Title: Zea mays ZEAMMB73_Zm00001d013428 (Phosphoglucomutase2)

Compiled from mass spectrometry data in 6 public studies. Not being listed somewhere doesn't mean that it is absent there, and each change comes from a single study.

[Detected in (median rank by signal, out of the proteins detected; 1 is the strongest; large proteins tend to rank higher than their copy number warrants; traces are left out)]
  embryo  rank 270 of 1700 (1 study)
  leaf  rank 300 of 1700 (1 study)
  callus  rank 280 of 1400 (1 study)
  root (Zea mays with Herbaspirillum seropedicae)  rank 240 of 1000 (1 study)
  root  rank 660 of 960 (1 study)

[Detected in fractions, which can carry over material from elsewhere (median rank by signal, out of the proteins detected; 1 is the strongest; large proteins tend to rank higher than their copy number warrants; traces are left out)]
  leaf, depleted of abundant proteins  rank 67 of 2100 (1 study)
  root, soluble fraction  rank 290 of 1100 (1 study)

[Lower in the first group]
  callus induced from mature embryo (one month) vs mature embryo — callus induced in culture from mature zygotic embryos of maize Tuxpeño VS-535 vs mature zygotic embryos of maize Tuxpeño VS-535 — 1.7-fold (n=3)